Gallus gallus TAF12 Transcription initiation factor TFIID subunit 12

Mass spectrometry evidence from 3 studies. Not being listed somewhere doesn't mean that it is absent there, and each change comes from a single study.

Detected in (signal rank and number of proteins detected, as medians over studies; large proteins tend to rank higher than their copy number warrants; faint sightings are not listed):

- DT40 cells	rank 2500 of 6100 (1 study)
- midbrain	rank 3500 of 5800 (1 study)

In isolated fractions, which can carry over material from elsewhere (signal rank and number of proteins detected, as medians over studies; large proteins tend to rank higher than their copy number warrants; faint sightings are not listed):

- DT40 cells, chromatin	rank 1600 of 5700 (1 study)